**Arabidopsis thaliana APUM3 (Pumilio homolog 3)**

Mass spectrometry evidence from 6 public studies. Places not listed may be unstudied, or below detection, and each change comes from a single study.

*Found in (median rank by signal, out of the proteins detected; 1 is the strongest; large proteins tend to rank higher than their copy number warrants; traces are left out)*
• root; no. 3800 of 7600 (3 studies, 2000 to 5000)
• seed; no. 4100 of 7800 (1 study)

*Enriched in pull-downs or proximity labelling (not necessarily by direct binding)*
• anti-GFP pull-downs from leaves of adult Arabidopsis thaliana plants inoculated with Pseudomonas syringae pv. tomato DC3000 hrcC-; YFP-RH3 pull-down vs untransformed control, Pst DC3000 hrcC- inoculated: quantified only in RH3 hrcC- (n=3)
• streptavidin pull-downs of biotinylated proteins from Arabidopsis thaliana seedlings; Turbo-FMT pull-down vs Turbo-YFP pull-down: quantified only in Turbo-FMT (n=2)